**Proteins near the Z-line in rat neonatal ventricular cardiomyocytes: Cypher-BioID2 versus BioID2 alone**

Neonatal rat ventricular cardiomyocytes were transduced with an adenovirus expressing the promiscuous biotin ligase BioID2 fused to Cypher (LDB3), a PDZ-LIM protein anchored at the sarcomeric Z-line, or with BioID2 alone as an untethered control. After incubation with biotin, labelled proteins were captured on streptavidin beads and identified by label-free mass spectrometry. Proteins enriched with the fusion are candidates for residing within roughly ten nanometres of the Z-line-anchored bait. The study used this screen to identify ribosomal protein SA (RPSA), which links ribosomes to the microtubule network.

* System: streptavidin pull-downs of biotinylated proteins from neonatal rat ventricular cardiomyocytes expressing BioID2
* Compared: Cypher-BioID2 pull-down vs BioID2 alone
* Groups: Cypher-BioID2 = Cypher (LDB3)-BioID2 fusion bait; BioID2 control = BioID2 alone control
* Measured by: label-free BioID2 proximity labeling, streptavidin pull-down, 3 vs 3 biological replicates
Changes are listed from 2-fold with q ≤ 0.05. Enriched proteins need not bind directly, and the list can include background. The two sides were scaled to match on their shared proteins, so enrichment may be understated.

Of 665 proteins tested, 82 were enriched.

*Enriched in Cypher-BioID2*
gene	accession	description	fold	replicates_agreeing
Ldb3	A0A096MJ01	LIM domain binding 3	94x	3/3
Pdlim4	P36202	PDZ and LIM domain protein 4	86x	3/3
Actn4	Q9QXQ0	Alpha-actinin-4	43x	3/3
Actn1	Q9Z1P2	Alpha-actinin-1	27x	3/3
Ppp1r10	O55000	Serine/threonine-protein phosphatase 1 regulatory subunit 10	27x	3/3
Pdlim7	Q9Z1Z9	PDZ and LIM domain protein 7	25x	3/3
Utp11l	B5DF84		25x	3/3
Micall2	D3ZEN0	MICAL-like protein 2	22x	3/3
Rpl18	P12001	Large ribosomal subunit protein eL18	17x	3/3
Gtpbp4	Q99P77	GTP-binding protein 4	17x	3/3
Fkbp10	Q5U2V1	peptidylprolyl isomerase	11x	3/3
Palld	P0C5E3	Palladin	9.7x	3/3
Zcchc7	B1WC15	Zinc finger CCHC domain-containing protein 7	9.4x	3/3
Pdlim1	P52944	PDZ and LIM domain protein 1	8.4x	3/3
Zscan21	Q6AXN8	Zinc finger and SCAN domain containing 21	8.3x	3/3
Lsm14a	A0A0G2JUK2	LSM14A mRNA processing body assembly factor	7.9x	3/3
Zfp37	F1LQU1		7.7x	3/3
Synpo	Q9Z327	Synaptopodin	6.7x	3/3
Palmd	Q4KM62	Palmdelphin	6.4x	3/3
Lpp	Q5XI07	Lipoma-preferred partner homolog	5.8x	3/3
Arid1b	F1LNP1	AT-rich interaction domain 1B	5.5x	3/3
Srsf7	D4A720	Serine/arginine-rich splicing factor 7	5.3x	3/3
Sipa1l1	O35412	Signal-induced proliferation-associated 1-like protein 1	5.1x	3/3
Actn2	D3ZCV0	Actinin alpha 2	5.1x	3/3
Fhl3	D3ZPF0	Four and a half LIM domains 3	5.1x	3/3
Cwc22	F1LY38	Pre-mRNA-splicing factor CWC22 homolog	5.1x	3/3
Fn1	P04937	Fibronectin	5x	3/3
Rps6	P62755	Small ribosomal subunit protein eS6	5x	3/3
Pdlim3	Q66HS7	PDZ and LIM domain protein 3	4.8x	3/3
Knop1	M0R963	Lysine-rich nucleolar protein 1	4.7x	3/3
Phf3	D3ZKI5	PHD finger protein 3	4.6x	3/3
Pdlim5	Q62920	PDZ and LIM domain protein 5	4.3x	3/3
Ddx27	B1H269	Probable ATP-dependent RNA helicase DDX27	4.3x	3/3
Anxa1	P07150	Annexin A1	4.3x	3/3
Gnl2	Q4KLJ3	Nucleolar GTP-binding protein 2	4.3x	3/3
Chd2	A0A096MJY0	Chromodomain helicase DNA binding protein 2	4.2x	3/3
Rpl36a	P83883	Large ribosomal subunit protein eL42	4x	3/3
Ccdc137	M0RAS3	Coiled-coil domain containing 137	3.9x	3/3
P4ha1	P54001	Prolyl 4-hydroxylase subunit alpha-1	3.9x	3/3
Sec16a	D3ZN76	Protein transport protein sec16	3.8x	3/3
Rpl23a	P62752	Large ribosomal subunit protein uL23	3.8x	3/3
Rrs1	A1A5P2	Ribosome biogenesis regulatory protein homolog	3.7x	3/3
Rpl10	Q6PDV7	Large ribosomal subunit protein uL16	3.6x	3/3
Zyx	D4A7U1	Zyxin	3.6x	3/3
Zc3h13	E9PSN4	Zinc finger CCCH type containing 13	3.5x	3/3
Cpeb4	D3ZKL3	Cytoplasmic polyadenylation element binding protein 4	3.5x	3/3
Tgfb1i1	Q99PD6	Transforming growth factor beta-1-induced transcript 1 protein	3.4x	3/3
Col18a1	F1LR02	Collagen type XVIII alpha 1 chain	3.4x	3/3
Rpl26	P12749	Large ribosomal subunit protein uL24	3.4x	3/3
Map4k4	A0A0G2K7W4	non-specific serine/threonine protein kinase	3.3x	3/3
Ptbp1	Q00438	Polypyrimidine tract-binding protein 1	3.2x	3/3
Rps8	P62243	Small ribosomal subunit protein eS8	3.1x	3/3
Rps13	P62278	Small ribosomal subunit protein uS15	3.1x	3/3
Tp53bp2	F1M5H6	Tumor protein p53 binding protein, 2	3.1x	3/3
Dvl3	D4ADV8	Dishevelled segment polarity protein 3	3x	3/3
Cnot1	G3V7M0	CCR4-NOT transcription complex, subunit 1	2.9x	3/3
Rps23	P62268	Small ribosomal subunit protein uS12	2.8x	3/3
Cdk11b	D4A3G2	Cyclin-dependent kinase 11B	2.8x	3/3
Safb2	M0R6E6	Scaffold attachment factor B2	2.8x	3/3
Ssb	P38656	Lupus La protein homolog	2.7x	3/3
Rbmxrtl/Rbmxl1	P84586	RNA-binding motif protein, X chromosome retrogene-like	2.7x	3/3
Rpl35	P17078	Large ribosomal subunit protein uL29	2.7x	3/3
Ccdc80	Q6QD51	Coiled-coil domain-containing protein 80	2.6x	3/3
Filip1l	D4A900	Filamin A interacting protein 1-like	2.6x	3/3
Myoz2	A0A0G2KAQ5	Myozenin 2	2.6x	3/3
Ttn	D4A8Y1	Titin	2.5x	3/3
Rpl18a	P62718	Large ribosomal subunit protein eL20	2.4x	3/3
Rrp12	M0R3M8	Ribosomal RNA processing 12	2.4x	3/3
Fbl	P22509	rRNA 2'-O-methyltransferase fibrillarin	2.4x	3/3
Nsa2	Q9QYU7	Ribosome biogenesis protein NSA2 homolog	2.4x	3/3
Rpl29	P25886	Large ribosomal subunit protein eL29	2.3x	3/3
Sorbs1	F1M865	Sorbin and SH3 domain containing 1	2.2x	3/3
Rpl27a	P18445	Large ribosomal subunit protein uL15	2.2x	3/3
Rpl17	P24049	Large ribosomal subunit protein uL22	2.2x	3/3
Pabpc1	Q9EPH8	Polyadenylate-binding protein 1	2.1x	3/3
Ppig	O55035	Peptidyl-prolyl cis-trans isomerase G	2.1x	3/3
Flnb	D4A8D5	Filamin B	2.1x	3/3
Rpl3	P21531	Large ribosomal subunit protein uL3	2.1x	3/3
Nolc1	P41777	Nucleolar and coiled-body phosphoprotein 1	2.1x	3/3

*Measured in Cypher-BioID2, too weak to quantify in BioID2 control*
gene	accession	description	replicates_detected
Nop53	Q6QLN3	Ribosome biogenesis protein NOP53	3/3
Ccdc141	D3ZEY0	Coiled-coil domain-containing protein 141	3/3
Dazap1	Q4KLZ3	DAZ-associated protein 1	3/3

Ldb3 tops the list because it is the bait itself. Beyond it, the enriched set is dominated by Z-disc and actin-anchoring proteins: several PDZ-LIM family members (Pdlim1, Pdlim3, Pdlim4, Pdlim7), alpha-actinins, palladin, myozenin 2 and Fhl3. Ribosomal proteins (Rpl18, Rps6, Rpl17) and ribosome-biogenesis factors such as Gtpbp4 and Nop53 also rise, consistent with ribosomes sitting near the Z-line, although nucleolar factors may partly reflect labelling outside the sarcomere.